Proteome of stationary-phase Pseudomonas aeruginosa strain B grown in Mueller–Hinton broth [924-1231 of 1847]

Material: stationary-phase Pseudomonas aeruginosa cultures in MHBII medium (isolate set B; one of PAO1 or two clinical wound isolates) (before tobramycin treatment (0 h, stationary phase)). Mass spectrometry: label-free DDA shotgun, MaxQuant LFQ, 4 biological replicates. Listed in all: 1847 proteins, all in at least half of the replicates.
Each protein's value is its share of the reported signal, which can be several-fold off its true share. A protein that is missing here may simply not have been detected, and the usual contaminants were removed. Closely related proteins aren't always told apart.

Rank	Gene	Protein name	Abundance (ppm)	Seen in
924	prc	Periplasmic tail-specific protease	77	3/4
925	rpiA	Ribose-5-phosphate isomerase A	76	4/4
926	dadX	Alanine racemase, catabolic	76	4/4
927	mpl	UDP-N-acetylmuramate--L-alanyl-gamma-D-glutamyl-meso-2,6-diaminoheptandioate ligase	76	4/4
928	PA4381	Probable two-component response regulator	76	4/4
929	braF	High-affinity branched-chain amino acid transport ATP-binding protein BraF	76	4/4
930	parC	DNA topoisomerase 4 subunit A	75	4/4
931	hemC	Porphobilinogen deaminase	75	4/4
932	PA5208	TIGR00153 family protein	74	4/4
933	astA	Arginine N-succinyltransferase subunit alpha	74	4/4
934	rpoN	RNA polymerase sigma-54 factor	74	4/4
935	PA2797	STAS domain-containing protein	74	4/4
936	fabI	Enoyl-[acyl-carrier-protein] reductase [NADH] FabI	74	4/4
937	xenB	Xenobiotic reductase	74	4/4
938	PA3998	UPF0250 protein PA3998	74	4/4
939	PA1944	ATP-grasp domain-containing protein	74	4/4
940	PA3446	NADPH-dependent FMN reductase-like domain-containing protein	74	4/4
941	dctD	C4-dicarboxylate transport transcriptional regulatory protein DctD	73	4/4
942	PA5279	DUF484 family protein	73	4/4
943	PA2582	RNA chaperone ProQ	73	4/4
944	pssA	Phosphatidylserine synthase	73	4/4
945	PA0102	Carbonic anhydrase	73	4/4
946	PA4198	Probable AMP-binding enzyme	72	4/4
947	PA5314	(S)-ureidoglycine aminohydrolase cupin domain-containing protein	72	4/4
948	PA2084	Probable asparagine synthetase	72	4/4
949	PA1597	Dienelactone hydrolase domain-containing protein	72	4/4
950	PA2530	Metalloprotease TldD/E C-terminal domain-containing protein	71	4/4
951	PA2737	HTH merR-type domain-containing protein	71	4/4
952	PA0793	2-methylaconitate cis-trans isomerase PrpF	71	4/4
953	PA2010	Probable transcriptional regulator	71	4/4
954	cspA	Major cold shock protein CspA	71	4/4
955	senC	SenC	70	4/4
956	trpC	Indole-3-glycerol phosphate synthase	70	4/4
957	dnaX	DNA polymerase III subunit gamma/tau	70	4/4
958	dxs	1-deoxy-D-xylulose-5-phosphate synthase	70	4/4
959	PA4636	Phospholipid/glycerol acyltransferase domain-containing protein	69	4/4
960	mutL	DNA mismatch repair protein MutL	69	4/4
961	ubiD	3-octaprenyl-4-hydroxybenzoate carboxy-lyase	69	4/4
962	PA1737	Probable 3-hydroxyacyl-CoA dehydrogenase	69	4/4
963	rhlR	HTH-type quorum-sensing regulator RhlR	69	4/4
964	xpt	Xanthine phosphoribosyltransferase	69	4/4
965	murE	UDP-N-acetylmuramoyl-L-alanyl-D-glutamate--2,6-diaminopimelate ligase	68	4/4
966	prlC	Oligopeptidase A	68	3/4
967	PA1533	Nucleoid-associated protein PA1533	68	4/4
968	PA2798	Probable two-component response regulator	68	4/4
969	PA5371	HotDog ACOT-type domain-containing protein	68	4/4
970	algQ	Transcriptional regulatory protein AlgQ	67	4/4
971	braG	High-affinity branched-chain amino acid transport ATP-binding protein BraG	67	4/4
972	hasR	Heme uptake outer membrane receptor HasR	67	4/4
973	speE1	Polyamine aminopropyltransferase 1	67	4/4
974	PA1440	YecA family protein	66	4/4
975	algW	AlgW protein	66	4/4
976	PA3539	UPF0246 protein PA3539	65	4/4
977	astE	Succinylglutamate desuccinylase	65	4/4
978	parE	DNA topoisomerase 4 subunit B	65	4/4
979	PA4699	Uncharacterized protein	64	4/4
980	PA2581	Lipoprotein	64	4/4
981	motB	Chemotaxis protein MotB	64	4/4
982	PA2983	Probable tolQ-type transport protein	64	4/4
983	PA5220	Uncharacterized protein	64	4/4
984	kdpB	Potassium-transporting ATPase ATP-binding subunit	64	4/4
985	PA4369	LemA family protein	64	4/4
986	PA3435	Uncharacterized protein PA3435	64	4/4
987	pchB	Isochorismate pyruvate lyase	64	4/4
988	uvrD	DNA helicase	64	4/4
989	pvdP	PvdP	63	4/4
990	PA0484	Glycine cleavage system transcriptional repressor	63	3/4
991	PA3461	Osmoprotectant NAGGN system M42 family peptidase	63	4/4
992	def	Peptide deformylase	63	4/4
993	PA0179	Probable two-component response regulator	63	4/4
994	PA3341	Probable transcriptional regulator	63	4/4
995	PA5149	Oxidoreductase	63	4/4
996	PA4656	TIGR01777 family protein	63	4/4
997	PA2857	Probable ATP-binding component of ABC transporter	63	4/4
998	mcpK	Methyl-accepting chemotaxis protein McpK	62	4/4
999	aspP	Adenosine diphosphate sugar pyrophosphatase	62	4/4
1000	amiB	ATP-dependent protease ATP-binding subunit-like protein AmiB	62	4/4
1001	pilG	Protein PilG	62	4/4
1002	fliN	Flagellar motor switch protein FliN	62	4/4
1003	darP	Dual-action ribosomal maturation protein DarP	61	4/4
1004	fliA	RNA polymerase sigma factor FliA	60	4/4
1005	PA3466	Probable ATP-dependent RNA helicase	60	4/4
1006	mutS	DNA mismatch repair protein MutS	60	4/4
1007	lrp	Leucine-responsive regulatory protein	60	4/4
1008	PA2901	DUF4398 domain-containing protein	60	4/4
1009	liuE	3-hydroxy-3-isohexenylglutaryl-CoA/hydroxy-methylglutaryl-CoA lyase	60	4/4
1010	PA2199	Probable dehydrogenase	60	4/4
1011	PA5528	Tim44-like domain-containing protein	60	4/4
1012	PA3022	MOSC domain-containing protein	59	4/4
1013	PA4686	Chromosome partitioning protein ParA	59	4/4
1014	PA5523	Probable aminotransferase	59	4/4
1015	PA5108	Outer membrane protein assembly factor BamE domain-containing protein	58	4/4
1016	PA4475	CN hydrolase domain-containing protein	58	4/4
1017	PA0487	Probable molybdenum transport regulator	58	4/4
1018	hisA	1-(5-phosphoribosyl)-5-[(5-phosphoribosylamino)methylideneamino] imidazole-4-carboxamide isomerase	58	4/4
1019	thiO	Glycine oxidase	58	4/4
1020	PA3838	Probable ATP-binding component of ABC transporter	58	4/4
1021	PA5229	EVE domain-containing protein	57	4/4
1022	PA1837	DUF934 domain-containing protein	57	4/4
1023	cobO	Corrinoid adenosyltransferase	57	4/4
1024	PA4657	Renalase	57	4/4
1025	liuR	Regulator of liu genes	57	4/4
1026	ppk2	GDP-polyphosphate phosphotransferase	57	3/4
1027	fruR	Fructose transport system repressor FruR	57	4/4
1028	fliM	Flagellar motor switch protein FliM	57	4/4
1029	PA4400	Probable pyrophosphohydrolase	56	4/4
1030	opgH	Glucans biosynthesis glucosyltransferase H	56	4/4
1031	PA3187	Probable ATP-binding component of ABC transporter	56	4/4
1032	PA1327	Serine protease	56	3/4
1033	PA1140	Cupin type-2 domain-containing protein	56	4/4
1034	PA3110	SPOR domain-containing protein	55	4/4
1035	pchA	Salicylate biosynthesis isochorismate synthase	55	4/4
1036	dsdA	Probable D-serine dehydratase	55	4/4
1037	trpA	Tryptophan synthase alpha chain	55	4/4
1038	ndh	NADH dehydrogenase	55	4/4
1039	lnt	Apolipoprotein N-acyltransferase	55	4/4
1040	PA3046	DUF469 domain-containing protein	55	4/4
1041	PA3819	Glycine zipper 2TM domain-containing protein	55	4/4
1042	PA2817	Dehydrogenase	54	4/4
1043	PA0318	Fumarylacetoacetase-like C-terminal domain-containing protein	54	4/4
1044	msbA	ATP-dependent lipid A-core flippase	54	4/4
1045	phzS	5-methylphenazine-1-carboxylate 1-monooxygenase	54	4/4
1046	srkA	Stress response kinase A	54	4/4
1047	PA4135	Probable transcriptional regulator	54	4/4
1048	PA0508	Probable acyl-CoA dehydrogenase	53	4/4
1049	PA0387	dITP/XTP pyrophosphatase	53	4/4
1050	PA1752	2-dehydropantoate 2-reductase	53	4/4
1051	gloA1	Lactoylglutathione lyase	53	4/4
1052	alkT	Rubredoxin-NAD(+) reductase	53	4/4
1053	rph	Ribonuclease PH	53	4/4
1054	PA4317	Transmembrane protein	53	4/4
1055	motA	Chemotaxis protein MotA	53	4/4
1056	PA1753	UspA domain-containing protein	53	4/4
1057	PA2828	Probable aminotransferase	53	4/4
1058	PA5225	UPF0149 protein PA5225	52	4/4
1059	rsmI	Ribosomal RNA small subunit methyltransferase I	52	4/4
1060	metN2	Methionine import ATP-binding protein MetN 2	52	4/4
1061	ptxS	HTH-type transcriptional regulator PtxS	52	4/4
1062	PA0371	Insulinase family protein	52	4/4
1063	PA1069	Tetratricopeptide repeat protein	52	4/4
1064	csrA	Translational regulator CsrA	52	4/4
1065	PA2529	TldD/PmbA family protein	52	4/4
1066	phaC1	Poly(3-hydroxyalkanoic acid) synthase 1	52	4/4
1067	fabH	Beta-ketoacyl-[acyl-carrier-protein] synthase III	52	4/4
1068	PA3427	Probable short-chain dehydrogenase	51	4/4
1069	PA5364	Probable two-component response regulator	51	4/4
1070	PA4162	Probable short-chain dehydrogenase	51	4/4
1071	wbpM	Nucleotide sugar epimerase/dehydratase WbpM	50	4/4
1072	nadK	NAD kinase	50	4/4
1073	PA2537	Probable acyltransferase	50	4/4
1074	mraZ	Transcriptional regulator MraZ	50	4/4
1075	selA	L-seryl-tRNA(Sec) selenium transferase	50	4/4
1076	PA5428	Probable transcriptional regulator	50	4/4
1077	bioA	Adenosylmethionine-8-amino-7-oxononanoate aminotransferase	49	4/4
1078	PA4961	Histidine kinase	49	4/4
1079	thiD	Phosphomethylpyrimidine kinase	49	4/4
1080	PA0741	NAD(P)-binding domain-containing protein	49	4/4
1081	lpxD	UDP-3-O-acylglucosamine N-acyltransferase	49	4/4
1082	mrcA	Penicillin-binding protein 1A	49	4/4
1083	PA1204	NAD(P)H-dependent FMN reductase PA1204	49	4/4
1084	PA1733	Peptidase	49	4/4
1085	PA3699	Probable transcriptional regulator	48	4/4
1086	PA0937	DUF2058 domain-containing protein	48	4/4
1087	PA5001	Spore protein YkvP/CgeB glycosyl transferase-like domain-containing protein	48	4/4
1088	purT	Formate-dependent phosphoribosylglycinamide formyltransferase	48	4/4
1089	lpxA	Acyl-[acyl-carrier-protein]--UDP-N-acetylglucosamine O-acyltransferase	48	4/4
1090	trkA	Potassium uptake protein TrkA	48	4/4
1091	PA5188	Probable 3-hydroxyacyl-CoA dehydrogenase	48	4/4
1092	aotP	Arginine/ornithine transport ATP-binding protein AotP	48	4/4
1093	gacA	Response regulator GacA	48	4/4
1094	pilR	Response regulator protein PilR	47	4/4
1095	pntAA	Putative NAD(P) transhydrogenase, subunit alpha part 1	47	4/4
1096	opdO	Pyroglutatmate porin OpdO	47	4/4
1097	PA3128	Probable short-chain dehydrogenase	47	4/4
1098	nuoE	NADH-quinone oxidoreductase subunit E	47	4/4
1099	pvdJ	PvdJ	46	4/4
1100	mtnA	Methylthioribose-1-phosphate isomerase	46	4/4
1101	rlmL	Ribosomal RNA large subunit methyltransferase K/L	46	4/4
1102	PA5546	Polyketide synthase-like methyltransferase domain-containing protein	46	4/4
1103	dnaB	Replicative DNA helicase	46	4/4
1104	tonB	Protein TonB	46	4/4
1105	mcpA	Methyl-accepting chemotaxis protein McpA	46	4/4
1106	PA3798	Probable aminotransferase	46	4/4
1107	PA0128	Protein YjdM	46	3/4
1108	fimW	Cyclic-di-GMP receptor FimW	46	4/4
1109	PA3271	Probable two-component sensor	45	4/4
1110	radA	DNA repair protein RadA	45	4/4
1111	PA0473	Probable glutathione S-transferase	45	4/4
1112	PA1033	Probable glutathione S-transferase	45	4/4
1113	zapA	Cell division protein ZapA	45	4/4
1114	PA1526	Probable transcriptional regulator	45	4/4
1115	PA0659	DUF805 domain-containing protein	45	4/4
1116	ubiH	UbiH protein	45	4/4
1117	PA3228	Probable ATP-binding/permease fusion ABC transporter	45	4/4
1118	bifA	cyclic-guanylate-specific phosphodiesterase	45	4/4
1119	astD	N-succinylglutamate 5-semialdehyde dehydrogenase	44	4/4
1120	PA5414	Uncharacterized protein	44	4/4
1121	PA3852	GST N-terminal domain-containing protein	44	4/4
1122	zapE	Cell division protein ZapE	44	4/4
1123	pcm	Protein-L-isoaspartate O-methyltransferase	44	4/4
1124	PA0656	Probable HIT family protein	43	3/4
1125	PA4394	Small-conductance mechanosensitive channel	43	4/4
1126	trpD	Anthranilate phosphoribosyltransferase	43	4/4
1127	PA4645	Probable purine/pyrimidine phosphoribosyl transferase	43	4/4
1128	PA0563	DUF805 domain-containing protein	43	4/4
1129	PA4445	GTP cyclohydrolase 1 type 2 homolog	43	4/4
1130	PA3235	DUF485 domain-containing protein	42	4/4
1131	PA1825	Transmembrane protein	42	4/4
1132	PA1365	Probable siderophore receptor	42	4/4
1133	PA4753	Probable RNA-binding protein PA4753	42	4/4
1134	PA4388	Uncharacterized protein	42	4/4
1135	PA2630	JmjC domain-containing protein	42	4/4
1136	hprA	Glycerate dehydrogenase	42	4/4
1137	PA1736	Probable acyl-CoA thiolase	42	4/4
1138	ssuB1	Aliphatic sulfonates import ATP-binding protein SsuB 1	42	4/4
1139	gdhA	Glutamate dehydrogenase	41	4/4
1140	PA1860	Class I SAM-dependent methyltransferase	41	4/4
1141	PA3453	UPF0502 protein PA3453	41	4/4
1142	ccoN1	Cytochrome c oxidase, cbb3-type, CcoN subunit	41	4/4
1143	PA4722	Aminotransferase	41	4/4
1144	PA1766	ATP-grasp domain-containing protein	41	4/4
1145	amgK	N-acetylmuramate/N-acetylglucosamine kinase	41	4/4
1146	hutI	Imidazolonepropionase	41	4/4
1147	mqo1	Probable malate:quinone oxidoreductase 1	41	4/4
1148	ligA	DNA ligase	41	4/4
1149	PA0856	DUF2059 domain-containing protein	40	4/4
1150	PA2453	Lipoprotein YgdI/YgdR-like SH3-like domain-containing protein	40	4/4
1151	PA2419	Probable hydrolase	40	4/4
1152	hutG	N-formylglutamate deformylase	40	4/4
1153	PA0011	Probable 2-OH-lauroyltransferase	40	4/4
1154	purK	N5-carboxyaminoimidazole ribonucleotide synthase	40	4/4
1155	rocA1	Two-component response regulator RocA1	40	4/4
1156	PA4916	Nudix hydrolase domain-containing protein	40	4/4
1157	PA3170	Amidohydrolase-related domain-containing protein	40	4/4
1158	rhdA	Thiosulfate sulfurtransferase	40	4/4
1159	PA1618	Putative esterase PA1618	40	4/4
1160	PA1969	Peptidase inhibitor I78 family protein	40	4/4
1161	PA5176	Nudix hydrolase domain-containing protein	40	4/4
1162	phoU	Phosphate-specific transport system accessory protein PhoU homolog	39	4/4
1163	nqrF	Na(+)-translocating NADH-quinone reductase subunit F	39	4/4
1164	fmt	Methionyl-tRNA formyltransferase	39	4/4
1165	rsfS	Ribosomal silencing factor RsfS	39	4/4
1166	rlmB	23S rRNA (guanosine-2'-O-)-methyltransferase RlmB	39	4/4
1167	PA3255	Phosphoserine phosphatase	39	4/4
1168	nnrD	Multifunctional fusion protein	39	4/4
1169	PA1941	Cytochrome c domain-containing protein	39	4/4
1170	PA1641	Lipoprotein	39	3/4
1171	kynA	Tryptophan 2,3-dioxygenase	38	4/4
1172	hisF1	Imidazole glycerol phosphate synthase subunit hisF1	38	4/4
1173	dnaE	DNA polymerase III subunit alpha	38	4/4
1174	bauC	Malonate-semialdehyde dehydrogenase	38	4/4
1175	PA4558	Peptidyl-prolyl cis-trans isomerase	38	4/4
1176	mgtE	Magnesium transporter MgtE	38	4/4
1177	ddlA	D-alanine--D-alanine ligase A	38	4/4
1178	nmoA	Nitronate monooxygenase	38	4/4
1179	PA1341	Amino acid ABC transporter membrane protein	38	4/4
1180	PA4577	Uncharacterized protein	38	3/4
1181	rluE	Ribosomal large subunit pseudouridine synthase E	38	4/4
1182	PA0534	FAD dependent oxidoreductase domain-containing protein	38	4/4
1183	PA4399	Corrinoid adenosyltransferase	38	4/4
1184	PA1745	Lipoprotein	38	4/4
1185	pmrA	Response regulator protein PmrA	38	4/4
1186	PA2988	Lipoprotein-releasing ABC transporter permease subunit	37	4/4
1187	aceK	Isocitrate dehydrogenase kinase/phosphatase	37	4/4
1188	PA5494	DUF2782 domain-containing protein	37	4/4
1189	surE	5'-nucleotidase SurE	37	4/4
1190	PA5209	CYTH domain-containing protein	37	4/4
1191	hscA	Chaperone protein HscA homolog	37	4/4
1192	pilC	Type IV pilus assembly protein PilC	37	4/4
1193	PA4387	Membrane protein FxsA	37	4/4
1194	flgM	Negative regulator of flagellin synthesis	37	3/4
1195	PA0853	Probable oxidoreductase	37	4/4
1196	PA2384	Transcriptional repressor	36	3/4
1197	PA0345	DUF2868 domain-containing protein	36	4/4
1198	PA1889	Uncharacterized protein	36	4/4
1199	PA1009	Glycine cleavage system transcriptional repressor	36	4/4
1200	gloA	Lactoylglutathione lyase	36	4/4
1201	hemH	Ferrochelatase	36	4/4
1202	iscU	Iron-sulfur cluster assembly scaffold protein IscU	36	4/4
1203	phzB2	Phenazine biosynthesis protein PhzB2	36	3/4
1204	PA3697	Flavohemoglobin expression-modulating QEGLA motif protein	36	4/4
1205	PA2613	Replication-associated recombination protein A	36	4/4
1206	PA2699	Amidohydrolase 3 domain-containing protein	35	4/4
1207	PA3896	Probable 2-hydroxyacid dehydrogenase	35	4/4
1208	tauD	Taurine dioxygenase	35	3/4
1209	PA0127	Water stress and hypersensitive response domain-containing protein	35	4/4
1210	era	GTPase Era	35	4/4
1211	dauB	NAD(P)H-dependent anabolic L-arginine dehydrogenase DauB	35	4/4
1212	purD	Phosphoribosylamine--glycine ligase	35	4/4
1213	fadD2	Long-chain-fatty-acid--CoA ligase	35	4/4
1214	PA5507	Isochorismatase-like domain-containing protein	35	3/4
1215	wspR	Probable two-component response regulator	35	4/4
1216	dgt2	Deoxyguanosinetriphosphate triphosphohydrolase-like protein	35	4/4
1217	PA0891	Succinylglutamate desuccinylase/Aspartoacylase catalytic domain-containing protein	34	4/4
1218	PA0461	Phospholipid/glycerol acyltransferase domain-containing protein	34	4/4
1219	PA5343	NAD-dependent epimerase/dehydratase domain-containing protein	34	4/4
1220	cycH	Cytochrome c-type biogenesis protein CycH	34	4/4
1221	PA4361	Probable oxidoreductase	34	4/4
1222	soj	Chromosome partitioning protein Soj	34	4/4
1223	PA1027	Probable aldehyde dehydrogenase	34	4/4
1224	PA5234	Probable oxidoreductase	34	4/4
1225	folD	Bifunctional protein FolD	34	4/4
1226	PA4132	HTH gntR-type domain-containing protein	34	4/4
1227	ftsX	Cell division protein FtsX	34	4/4
1228	mnmA	tRNA-specific 2-thiouridylase MnmA	34	4/4
1229	PA2812	Probable ATP-binding component of ABC transporter	34	4/4
1230	PA0902	Low specificity L-threonine aldolase	34	4/4
1231	PA2110	Carboxyltransferase domain-containing protein	34	4/4